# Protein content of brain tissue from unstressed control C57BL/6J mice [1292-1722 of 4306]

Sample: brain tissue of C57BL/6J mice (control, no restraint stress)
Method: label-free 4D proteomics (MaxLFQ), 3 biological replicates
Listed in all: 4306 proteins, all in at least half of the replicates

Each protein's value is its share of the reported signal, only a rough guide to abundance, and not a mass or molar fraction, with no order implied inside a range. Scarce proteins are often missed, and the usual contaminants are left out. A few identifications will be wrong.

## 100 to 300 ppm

| gene | protein name |
| --- | --- |
| Abca1 | Phospholipid-transporting ATPase ABCA1 |
| Abcb8 | Mitochondrial potassium channel ATP-binding subunit |
| Abhd14b | Putative protein-lysine deacylase ABHD14B |
| Abhd6 | Monoacylglycerol lipase ABHD6 |
| Ablim2 | Actin-binding LIM protein 2 |
| Acad8 | Isobutyryl-CoA dehydrogenase, mitochondrial |
| Acad9 | Complex I assembly factor ACAD9, mitochondrial |
| Acap2 | Arf-GAP with coiled-coil, ANK repeat and PH domain-containing protein 2 |
| Ache | Acetylcholinesterase |
| Actl6b | Actin-like protein 6B |
| Actr1a | Alpha-centractin |
| Adam10 | Disintegrin and metalloproteinase domain-containing protein 10 |
| Adam23 | Disintegrin and metalloproteinase domain-containing protein 23 |
| Adh5 | Alcohol dehydrogenase class-3 |
| Adk | Adenosine kinase |
| Afg3l2 | Mitochondrial inner membrane m-AAA protease component AFG3L2 |
| Agfg1 | Arf-GAP domain and FG repeat-containing protein 1 |
| Agfg2 | Arf-GAP domain and FG repeat-containing protein 2 |
| Agpat5 | 1-acyl-sn-glycerol-3-phosphate acyltransferase epsilon |
| Ahcyl2 | Putative adenosylhomocysteinase 3 |
| Aimp1 | Aminoacyl tRNA synthase complex-interacting multifunctional protein 1 |
| Ak3 | GTP:AMP phosphotransferase AK3, mitochondrial |
| Akap10 | A-kinase anchor protein 10, mitochondrial |
| Aldh1a1 | Aldehyde dehydrogenase 1A1 |
| Aldh1b1 | Aldehyde dehydrogenase X, mitochondrial |
| Aldh3a2 | Aldehyde dehydrogenase family 3 member A2 |
| Aldh6a1 | Methylmalonate-semialdehyde/malonate-semialdehyde dehydrogenase [acylating], mitochondrial |
| Aldh9a1 | 4-trimethylaminobutyraldehyde dehydrogenase |
| Ampd2 | AMP deaminase 2 |
| Ank1 | Ankyrin-1 |
| Ankfy1 | Rabankyrin-5 |
| Anp32b | Acidic leucine-rich nuclear phosphoprotein 32 family member B |
| Anxa11 | Annexin A11 |
| Apoo | MICOS complex subunit Mic26 |
| Arcn1 | Coatomer subunit delta |
| Arhgap23 | Rho GTPase-activating protein 23 |
| Arhgap26 | Rho GTPase-activating protein 26 |
| Arhgap44 | Rho GTPase-activating protein 44 |
| Arhgef2 | Rho guanine nucleotide exchange factor 2 |
| Arrb1 | Beta-arrestin-1 |
| Arvcf | Splicing regulator ARVCF |
| Asl | Argininosuccinate lyase |
| Astn1 | Astrotactin-1 |
| Atg3 | Ubiquitin-like-conjugating enzyme ATG3 |
| Atg7 | Ubiquitin-like modifier-activating enzyme ATG7 |
| Atic | Bifunctional purine biosynthesis protein ATIC |
| Atox1 | Copper transport protein ATOX1 |
| Atp5mf | ATP synthase F(0) complex subunit f, mitochondrial |
| Atxn10 | Ataxin-10 |
| Bcap31 | B-cell receptor-associated protein 31 |
| Bola2 | BolA-like protein 2 |
| Brsk2 | Serine/threonine-protein kinase BRSK2 |
| Btf3l4 | Transcription factor BTF3 homolog 4 |
| C2cd2l | Phospholipid transfer protein C2CD2L |
| Ca1 | Carbonic anhydrase 1 |
| Ca4 | Carbonic anhydrase 4 |
| Cacna1a | Voltage-dependent P/Q-type calcium channel subunit alpha-1A |
| Cacna1b | Voltage-dependent N-type calcium channel subunit alpha-1B |
| Cacna1c | Voltage-dependent L-type calcium channel subunit alpha-1C |
| Cacng3 | Voltage-dependent calcium channel gamma-3 subunit |
| Cadm1 | Cell adhesion molecule 1 |
| Camk4 | Calcium/calmodulin-dependent protein kinase type IV |
| Capn5 | Calpain-5 |
| Capza1 | F-actin-capping protein subunit alpha-1 |
| Cars1 | Cysteine--tRNA ligase, cytoplasmic |
| Caskin1 | Caskin-1 |
| Cat | Catalase |
| Ccar2 | Cell cycle and apoptosis regulator protein 2 |
| Cd81 | CD81 antigen |
| Cdk14 | Cyclin-dependent kinase 14 |
| Celf2 | CUGBP Elav-like family member 2 |
| Ces1c | Carboxylesterase 1C |
| Cfap418 | Cilia- and flagella-associated protein 418 |
| Chchd6 | MICOS complex subunit Mic25 |
| Chmp3 | Charged multivesicular body protein 3 |
| Ckap5 | Cytoskeleton-associated protein 5 |
| Cldnd1 | Claudin domain-containing protein 1 |
| Clint1 | Clathrin interactor 1 |
| Clip2 | CAP-Gly domain-containing linker protein 2 |
| Clptm1 | Putative lipid scramblase CLPTM1 |
| Clstn1 | Calsyntenin-1 |
| Clta | Clathrin light chain A |
| Clu | Clusterin |
| Cmbl | Carboxymethylenebutenolidase homolog |
| Copb2 | Coatomer subunit beta' |
| Cops3 | COP9 signalosome complex subunit 3 |
| Coq6 | Ubiquinone biosynthesis monooxygenase COQ6, mitochondrial |
| Coro7 | Coronin-7 |
| Cpne7 | Copine-7 |
| Cpt1a | Carnitine O-palmitoyltransferase 1, liver isoform |
| Cr1l | Complement component receptor 1-like protein |
| Crk | Adapter molecule crk |
| Crtc1 | CREB-regulated transcription coactivator 1 |
| Cttnbp2 | Cortactin-binding protein 2 |
| Cul5 | Cullin-5 |
| Cygb | Cytoglobin |
| Dars2 | Aspartate--tRNA ligase, mitochondrial |
| Dbi | Acyl-CoA-binding protein |
| Dbnl | Drebrin-like protein |
| Dbt | Lipoamide acyltransferase component of branched-chain alpha-keto acid dehydrogenase complex, mitochondrial |
| Dcaf7 | DDB1- and CUL4-associated factor 7 |
| Dctn4 | Dynactin subunit 4 |
| Dcun1d1 | DCN1-like protein 1 |
| Ddhd2 | Triacylglycerol hydrolase DDHD2 |
| Ddx19a | ATP-dependent RNA helicase DDX19A |
| Dgkg | Diacylglycerol kinase gamma |
| Dhrs4 | Dehydrogenase/reductase SDR family member 4 |
| Dhx15 | ATP-dependent RNA helicase DHX15 |
| Dlgap2 | Disks large-associated protein 2 |
| Dnajc11 | DnaJ homolog subfamily C member 11 |
| Dnajc5 | DnaJ homolog subfamily C member 5 |
| Dnpep | Aspartyl aminopeptidase |
| Dock7 | Dedicator of cytokinesis protein 7 |
| Dpp10 | Inactive dipeptidyl peptidase 10 |
| Dpp8 | Dipeptidyl peptidase 8 |
| Eea1 | Early endosome antigen 1 |
| Eftud2 | 116 kDa U5 small nuclear ribonucleoprotein component |
| Eif2s1 | Eukaryotic translation initiation factor 2 subunit 1 |
| Eif3e | Eukaryotic translation initiation factor 3 subunit E |
| Eif3h | Eukaryotic translation initiation factor 3 subunit H |
| Eif3i | Eukaryotic translation initiation factor 3 subunit I |
| Eif4g2 | Eukaryotic translation initiation factor 4 gamma 2 |
| Eif5 | Eukaryotic translation initiation factor 5 |
| Elfn2 | Protein phosphatase 1 regulatory subunit 29 |
| Emc1 | ER membrane protein complex subunit 1 |
| Enah | Protein enabled homolog |
| Epb41l2 | Band 4.1-like protein 2 |
| Epha4 | Ephrin type-A receptor 4 |
| Ephx1 | Epoxide hydrolase 1 |
| Eps15l1 | Epidermal growth factor receptor substrate 15-like 1 |
| Erc2 | ERC protein 2 |
| Esd | S-formylglutathione hydrolase |
| Esyt1 | Extended synaptotagmin-1 |
| Esyt2 | Extended synaptotagmin-2 |
| Ethe1 | Persulfide dioxygenase ETHE1, mitochondrial |
| Evl | Ena/VASP-like protein |
| Exoc2 | Exocyst complex component 2 |
| Exoc6b | Exocyst complex component 6B |
| Exog | Nuclease EXOG, mitochondrial |
| Fabp3 | Fatty acid-binding protein, heart |
| Fam114a2 | Protein FAM114A2 |
| Farp1 | FERM, ARHGEF and pleckstrin domain-containing protein 1 |
| Fkbp2 | Peptidyl-prolyl cis-trans isomerase FKBP2 |
| Flna | Filamin-A |
| Fmr1 | Fragile X messenger ribonucleoprotein 1 |
| Fsd1 | Fibronectin type III and SPRY domain-containing protein 1 |
| Fxn | Frataxin, mitochondrial |
| Fyn | Tyrosine-protein kinase Fyn |
| G3bp2 | Ras GTPase-activating protein-binding protein 2 |
| Gabrb1 | Gamma-aminobutyric acid receptor subunit beta-1 |
| Gak | Cyclin-G-associated kinase |
| Gcn1 | Stalled ribosome sensor GCN1 |
| Gdpgp1 | GDP-D-glucose phosphorylase 1 |
| Gmds | GDP-mannose 4,6 dehydratase |
| Gmpr2 | GMP reductase 2 |
| Gmps | GMP synthase [glutamine-hydrolyzing] |
| Gnai3 | Guanine nucleotide-binding protein G(i) subunit alpha-3 |
| Gnas | Guanine nucleotide-binding protein G(s) subunit alpha isoforms short |
| Gnpda1 | Glucosamine-6-phosphate deaminase 1 |
| Golga3 | Golgin subfamily A member 3 |
| Gpc5 | Glypican-5 |
| Gpcpd1 | Glycerophosphocholine phosphodiesterase GPCPD1 |
| Gps1 | COP9 signalosome complex subunit 1 |
| Grin2a | Glutamate receptor ionotropic, NMDA 2A |
| Grk2 | Beta-adrenergic receptor kinase 1 |
| Grm2 | Metabotropic glutamate receptor 2 |
| Grm7 | Metabotropic glutamate receptor 7 |
| Grpel1 | GrpE protein homolog 1, mitochondrial |
| Gsk3b | Glycogen synthase kinase-3 beta |
| Gtf2i | General transcription factor II-I |
| Hars1 | Histidine--tRNA ligase, cytoplasmic |
| Hdlbp | Vigilin |
| Hgs | Hepatocyte growth factor-regulated tyrosine kinase substrate |
| Hibadh | 3-hydroxyisobutyrate dehydrogenase, mitochondrial |
| Hip1r | Huntingtin-interacting protein 1-related protein |
| Hmgcl | Hydroxymethylglutaryl-CoA lyase, mitochondrial |
| Hmox2 | Heme oxygenase 2 |
| Hnrnpa0 | Heterogeneous nuclear ribonucleoprotein A0 |
| Hnrnpd | Heterogeneous nuclear ribonucleoprotein D0 |
| Hnrnpf | Heterogeneous nuclear ribonucleoprotein F |
| Hnrnpm | Heterogeneous nuclear ribonucleoprotein M |
| Homer2 | Homer protein homolog 2 |
| Hpcal4 | Hippocalcin-like protein 4 |
| Hsd17b4 | Peroxisomal multifunctional enzyme type 2 |
| Hspb1 | Heat shock protein beta-1 |
| Hspg2 | Basement membrane-specific heparan sulfate proteoglycan core protein |
| Iars1 | Isoleucine--tRNA ligase, cytoplasmic |
| Igsf8 | Immunoglobulin superfamily member 8 |
| Inpp4a | Inositol polyphosphate-4-phosphatase type I A |
| Inpp5j | Phosphatidylinositol 4,5-bisphosphate 5-phosphatase A |
| Iqsec2 | IQ motif and SEC7 domain-containing protein 2 |
| Itpr1 | Inositol 1,4,5-trisphosphate-gated calcium channel ITPR1 |
| Kcnip4 | Kv channel-interacting protein 4 |
| Kcnj10 | ATP-sensitive inward rectifier potassium channel 10 |
| Kcnj3 | G protein-activated inward rectifier potassium channel 1 |
| Kcnq2 | Potassium voltage-gated channel subfamily KQT member 2 |
| Kctd12 | BTB/POZ domain-containing protein KCTD12 |
| Kif3b | Kinesin-like protein KIF3B |
| Kif5b | Kinesin-1 heavy chain |
| Kit | Mast/stem cell growth factor receptor Kit |
| Krt8 | Keratin, type II cytoskeletal 8 |
| Kyat1 | Kynurenine--oxoglutarate transaminase 1 |
| Lactb2 | Endoribonuclease LACTB2 |
| Lamtor3 | Ragulator complex protein LAMTOR3 |
| Lancl2 | LanC-like protein 2 |
| Lasp1 | LIM and SH3 domain protein 1 |
| Lgals1 | Galectin-1 |
| Lgi3 | Leucine-rich repeat LGI family member 3 |
| Lrrc4b | Leucine-rich repeat-containing protein 4B |
| Lrrc57 | Leucine-rich repeat-containing protein 57 |
| Lrrc59 | Leucine-rich repeat-containing protein 59 |
| Lzic | Protein LZIC |
| Lztfl1 | Leucine zipper transcription factor-like protein 1 |
| Man2c1 | Alpha-mannosidase 2C1 |
| Map1lc3a | Microtubule-associated protein 1 light chain 3 alpha |
| Map1s | Microtubule-associated protein 1S |
| Map2k6 | Dual specificity mitogen-activated protein kinase kinase 6 |
| Map7d1 | MAP7 domain-containing protein 1 |
| Mapre1 | Microtubule-associated protein RP/EB family member 1 |
| Mark4 | MAP/microtubule affinity-regulating kinase 4 |
| Mcee | Methylmalonyl-CoA epimerase, mitochondrial |
| Mesd | LRP chaperone MESD |
| Metap2 | Methionine aminopeptidase 2 |
| Mff | Mitochondrial fission factor |
| Micu3 | Calcium uptake protein 3, mitochondrial |
| Mlst8 | Target of rapamycin complex subunit LST8 |
| Mmut | Methylmalonyl-CoA mutase, mitochondrial |
| Mob4 | MOB-like protein phocein |
| Mpc2 | Mitochondrial pyruvate carrier 2 |
| Mpp2 | MAGUK p55 subfamily member 2 |
| Msra | Mitochondrial peptide methionine sulfoxide reductase |
| Mtco2 | Cytochrome c oxidase subunit 2 |
| Mtfr1l | Mitochondrial fission regulator 1-like |
| Myl9 | Myosin regulatory light polypeptide 9 |
| Myo18a | Unconventional myosin-XVIIIa |
| Myo1d | Unconventional myosin-Id |
| Nae1 | NEDD8-activating enzyme E1 regulatory subunit |
| Nans | N-acetylneuraminate-9-phosphate synthase |
| Napa | Alpha-soluble NSF attachment protein |
| Nbea | Neurobeachin |
| Ncs1 | Neuronal calcium sensor 1 |
| Ndufaf1 | Complex I intermediate-associated protein 30, mitochondrial |
| Ndufb1 | NADH dehydrogenase [ubiquinone] 1 beta subcomplex subunit 1 |
| Nebl | LIM zinc-binding domain-containing Nebulette |
| Neo1 | Neogenin |
| Nf1 | Neurofibromin |
| Nfs1 | Cysteine desulfurase |
| Nhsl2 | NHS-like protein 2 |
| Nif3l1 | NIF3-like protein 1 |
| Nisch | Nischarin |
| Nlgn4l | Neuroligin 4-like |
| Nme3 | Nucleoside diphosphate kinase 3 |
| Nploc4 | Nuclear protein localization protein 4 homolog |
| Npm1 | Nucleophosmin |
| Nqo2 | Ribosyldihydronicotinamide dehydrogenase [quinone] |
| Nrxn1 | Neurexin-1 |
| Nrxn2 | Neurexin-2 |
| Nt5m | 5'(3')-deoxyribonucleotidase, mitochondrial |
| Ntrk3 | NT-3 growth factor receptor |
| Nucb1 | Nucleobindin-1 |
| Oga | Protein O-GlcNAcase |
| Osbpl1a | Oxysterol-binding protein-related protein 1 |
| Osbpl2 | Oxysterol-binding protein-related protein 2 |
| Pa2g4 | Proliferation-associated protein 2G4 |
| Pacsin2 | Protein kinase C and casein kinase substrate in neurons protein 2 |
| Pak2 | Serine/threonine-protein kinase PAK 2 |
| Papss1 | Bifunctional 3'-phosphoadenosine 5'-phosphosulfate synthase 1 |
| Park7 | Parkinson disease protein 7 homolog |
| Parp1 | Poly [ADP-ribose] polymerase 1 |
| Pcdhga4 | Protocadherin gamma-A4 |
| Pck2 | Phosphoenolpyruvate carboxykinase [GTP], mitochondrial |
| Pcyox1 | Prenylcysteine oxidase 1 |
| Pdap1 | 28 kDa heat- and acid-stable phosphoprotein |
| Pdcd5 | Programmed cell death protein 5 |
| Pde2a | cGMP-dependent 3',5'-cyclic phosphodiesterase |
| Pdk3 | [Pyruvate dehydrogenase (acetyl-transferring)] kinase isozyme 3, mitochondrial |
| Pex14 | Peroxisomal membrane protein PEX14 |
| Pgam2 | Phosphoglycerate mutase 2 |
| Pgp | Glycerol-3-phosphate phosphatase |
| Pick1 | PRKCA-binding protein |
| Pitpnb | Phosphatidylinositol transfer protein beta isoform |
| Pitpnc1 | Cytoplasmic phosphatidylinositol transfer protein 1 |
| Plbd2 | Putative phospholipase B-like 2 |
| Plcd1 | 1-phosphatidylinositol 4,5-bisphosphate phosphodiesterase delta-1 |
| Plcl1 | Inactive phospholipase C-like protein 1 |
| Plcl2 | Inactive phospholipase C-like protein 2 |
| Poldip2 | Polymerase delta-interacting protein 2 |
| Pon2 | Serum paraoxonase/arylesterase 2 |
| Por | NADPH--cytochrome P450 reductase |
| Ppib | Peptidyl-prolyl cis-trans isomerase B |
| Ppm1h | Protein phosphatase 1H |
| Ppp1r12a | Protein phosphatase 1 regulatory subunit 12A |
| Ppp1r12c | Protein phosphatase 1 regulatory subunit 12C |
| Ppp1r9b | Neurabin-2 |
| Ppp3cb | Serine/threonine-protein phosphatase 2B catalytic subunit beta isoform |
| Ppp6r2 | Serine/threonine-protein phosphatase 6 regulatory subunit 2 |
| Prepl | Prolyl endopeptidase-like |
| Prkar1a | cAMP-dependent protein kinase type I-alpha regulatory subunit |
| Prkar2b | cAMP-dependent protein kinase type II-beta regulatory subunit |
| Prrc2c | Protein PRRC2C |
| Psma1 | Proteasome subunit alpha type-1 |
| Psma7 | Proteasome subunit alpha type-7 |
| Psmc3 | 26S proteasome regulatory subunit 6A |
| Psmd12 | 26S proteasome non-ATPase regulatory subunit 12 |
| Psmd5 | 26S proteasome non-ATPase regulatory subunit 5 |
| Psmd7 | 26S proteasome non-ATPase regulatory subunit 7 |
| Ptgr3 | Prostaglandin reductase-3 |
| Pts | 6-pyruvoyl tetrahydrobiopterin synthase |
| Pura | Transcriptional activator protein Pur-alpha |
| Pycr3 | Pyrroline-5-carboxylate reductase 3 |
| Rab11fip2 | Rab11 family-interacting protein 2 |
| Rab18 | Ras-related protein Rab-18 |
| Rab6b | Ras-related protein Rab-6B |
| Rac3 | Ras-related C3 botulinum toxin substrate 3 |
| Ralbp1 | RalA-binding protein 1 |
| Ranbp1 | Ran-specific GTPase-activating protein |
| Ranbp3 | Ran-binding protein 3 |
| Rap2b | Ras-related protein Rap-2b |
| Rars1 | Arginine--tRNA ligase, cytoplasmic |
| Rbm14 | RNA-binding protein 14 |
| Rbm3 | RNA-binding protein 3 |
| Rbmxl1/Rbmx | RNA binding motif protein, X-linked-like-1 |
| Rcn2 | Reticulocalbin-2 |
| Rdh14 | Retinol dehydrogenase 14 |
| Rdx | Radixin |
| Reep1 | Receptor expression-enhancing protein 1 |
| Rgs14 | Regulator of G-protein signaling 14 |
| Rhog | Rho-related GTP-binding protein RhoG |
| Rhot1 | Mitochondrial Rho GTPase 1 |
| Rida | 2-iminobutanoate/2-iminopropanoate deaminase |
| Rimbp2 | RIMS-binding protein 2 |
| Rims1 | Regulating synaptic membrane exocytosis protein 1 |
| Rnf126 | E3 ubiquitin-protein ligase RNF126 |
| Rnf14 | E3 ubiquitin-protein ligase RNF14 |
| RO60 | RNA-binding protein Ro60 |
| Rpl21 | Large ribosomal subunit protein eL21 |
| Rpl27a | Large ribosomal subunit protein uL15 |
| Rpl7a | Large ribosomal subunit protein eL8 |
| Rpn2 | Dolichyl-diphosphooligosaccharide--protein glycosyltransferase subunit 2 |
| Rps10 | Small ribosomal subunit protein eS10 |
| Rps25 | Small ribosomal subunit protein eS25 |
| Rps8 | Small ribosomal subunit protein eS8 |
| Rragb | Ras-related GTP-binding protein B |
| Rragc | Ras-related GTP-binding protein C |
| Rtn4rl2 | Reticulon-4 receptor-like 2 |
| RTRAF | RNA transcription, translation and transport factor protein |
| S100a13 | Protein S100-A13 |
| Scrn3 | Secernin-3 |
| Scyl1 | N-terminal kinase-like protein |
| Sdcbp | Syntenin-1 |
| Sec23ip | SEC23-interacting protein |
| Sel1l | Protein sel-1 homolog 1 |
| Selenom | Selenoprotein M |
| Sema7a | Semaphorin-7A |
| Serbp1 | SERPINE1 mRNA-binding protein 1 |
| Serpinb1a | Leukocyte elastase inhibitor A |
| Serpinb6 | Serpin B6 |
| Serpinc1 | Antithrombin-III |
| Set | Protein SET |
| Shank2 | SH3 and multiple ankyrin repeat domains protein 2 |
| Shisa6 | Protein shisa-6 |
| Shisa7 | Protein shisa-7 |
| Shisa9 | Protein shisa-9 |
| Shroom2 | Protein Shroom2 |
| Sipa1l1 | Signal-induced proliferation-associated 1-like protein 1 |
| Slc12a2 | Solute carrier family 12 member 2 |
| Slc16a1 | Monocarboxylate transporter 1 |
| Slc25a18 | Mitochondrial glutamate carrier 2 |
| Slc25a23 | Mitochondrial adenyl nucleotide antiporter SLC25A23 |
| Slc25a42 | Mitochondrial coenzyme A transporter SLC25A42 |
| Slc27a1 | Long-chain fatty acid transport protein 1 |
| Slc2a13 | Proton myo-inositol cotransporter |
| Slc4a8 | Electroneutral sodium bicarbonate exchanger 1 |
| Slc6a11 | Sodium- and chloride-dependent GABA transporter 3 |
| Slirp | SRA stem-loop-interacting RNA-binding protein, mitochondrial |
| Snrpa1 | U2 small nuclear ribonucleoprotein A' |
| Snx12 | Sorting nexin-12 |
| Sort1 | Sortilin |
| Spryd7 | SPRY domain-containing protein 7 |
| Srgap2 | SLIT-ROBO Rho GTPase-activating protein 2 |
| Srrm2 | Serine/arginine repetitive matrix protein 2 |
| Srsf10 | Serine/arginine-rich splicing factor 10 |
| Stk25 | Serine/threonine-protein kinase 25 |
| Stoml2 | Stomatin-like protein 2, mitochondrial |
| Stt3a | Dolichyl-diphosphooligosaccharide--protein glycosyltransferase subunit STT3A |
| Stx7 | Syntaxin-7 |
| Suox | Sulfite oxidase, mitochondrial |
| Synpr | Synaptoporin |
| Syt11 | Synaptotagmin-11 |
| Syt2 | Synaptotagmin-2 |
| Tagln | Transgelin |
| Taok1 | Serine/threonine-protein kinase TAO1 |
| Tcea1 | Transcription elongation factor A protein 1 |
| Tfam | Transcription factor A, mitochondrial |
| Timm13 | Mitochondrial import inner membrane translocase subunit Tim13 |
| Timm29 | Mitochondrial import inner membrane translocase subunit Tim29 |
| Timm50 | Mitochondrial import inner membrane translocase subunit TIM50 |
| Tmed10 | Transmembrane emp24 domain-containing protein 10 |
| Tmem11 | Transmembrane protein 11, mitochondrial |
| Tmem33 | Transmembrane protein 33 |
| Tmod1 | Tropomodulin-1 |
| Tnik | Traf2 and NCK-interacting protein kinase |
| Tom1 | Target of Myb1 membrane trafficking protein |
| Trim2 | Tripartite motif-containing protein 2 |
| Tsc22d1 | TSC22 domain family protein 1 |
| Tspan7 | Tetraspanin-7 |
| Ttc7b | Tetratricopeptide repeat protein 7B |
| Ttll12 | Tubulin--tyrosine ligase-like protein 12 |
| Twf1 | Twinfilin-1 |
| Txnrd2 | Thioredoxin reductase 2, mitochondrial |
| Uba2 | SUMO-activating enzyme subunit 2 |
| Ube2k | Ubiquitin-conjugating enzyme E2 K |
| Ube2m | NEDD8-conjugating enzyme Ubc12 |
| Ube3c | Ubiquitin-protein ligase E3C |
| Ubr4 | E3 ubiquitin-protein ligase UBR4 |
| Uqcrh | Cytochrome b-c1 complex subunit 6, mitochondrial |
| Usp14 | Ubiquitin carboxyl-terminal hydrolase 14 |
| Vamp1 | Vesicle-associated membrane protein 1 |
| Vbp1 | Prefoldin subunit 3 |
| Vcl | Vinculin |
| Vgf | Neurosecretory protein VGF |
| Vps13c | Intermembrane lipid transfer protein VPS13C |
| Vps52 | Vacuolar protein sorting-associated protein 52 homolog |
| Wbp2 | WW domain-binding protein 2 |
| Wdr11 | WD repeat-containing protein 11 |
| Wdr37 | WD repeat-containing protein 37 |
| Wdr44 | WD repeat-containing protein 44 |
| Wdr47 | WD repeat-containing protein 47 |
| Wdr82 | WD repeat-containing protein 82 |
| Xpo7 | Exportin-7 |
| Ythdf3 | YTH domain-containing family protein 3 |